Title: Pseudomonas putida fdhE (Protein FdhE homolog)

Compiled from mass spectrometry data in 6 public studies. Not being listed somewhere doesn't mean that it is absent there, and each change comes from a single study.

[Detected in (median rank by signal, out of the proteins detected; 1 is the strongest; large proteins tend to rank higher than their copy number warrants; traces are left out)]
* cultured cells	no. 1200 of 1900 (6 studies, 850 to 1300)

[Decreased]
* Pseudomonas putida KT2440 strain HGL0500 cultured in M9 glucose medium; isoprenol vs no isoprenol: 4.6× (n=3)
* Pseudomonas putida KT2440 engineered strain 2595; 24 h vs 8 h in deepwell plates: 2.7× (n=3)
* Pseudomonas putida KT2440 engineered strain 2595; 48 h vs 8 h in deepwell plates: 3.3× (n=3)
* Pseudomonas putida KT2440 engineered strain 2595; 24 h vs 8 h in tubes: 2.1× (n=3)
* Pseudomonas putida KT2440 engineered strain 2595; 48 h vs 8 h in tubes: 12× (n=3)
* Pseudomonas putida KT2440 CRISPRi strains engineered for isoprenol production; CRISPRi PP_0368+PP_0437 vs control strain: 2.2× (n=3)
* Pseudomonas putida KT2440 CRISPRi strains engineered for isoprenol production; CRISPRi PP_0368+PP_0812+PP_0815+PP_2136 vs control strain: 2.6× (n=3)